# Oryza sativa Os02g0767500 Mitochondrial phosphate transporter

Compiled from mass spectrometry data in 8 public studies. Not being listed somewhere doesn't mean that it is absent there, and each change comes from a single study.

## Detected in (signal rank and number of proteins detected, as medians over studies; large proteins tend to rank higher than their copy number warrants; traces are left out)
seed	no. 170 of 6000 (1 study)
leaf	no. 410 of 7700 (4 studies, 83 to 620)
shoot	no. 330 of 4300 (1 study)
shoot (Oryza sativa with Rhizoctonia solani)	no. 330 of 4300 (1 study)
cultured cells	no. 240 of 1900 (1 study)
seedling	no. 360 of 4200 (1 study)

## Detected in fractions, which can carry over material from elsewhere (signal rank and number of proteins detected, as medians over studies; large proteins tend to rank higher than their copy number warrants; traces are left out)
shoot, extracellular vesicles (Oryza sativa with Rhizoctonia solani)	no. 260 of 3300 (1 study)
shoot, extracellular vesicles	no. 400 of 3900 (1 study)
mature grain, starch granules	no. 320 of 1200 (1 study)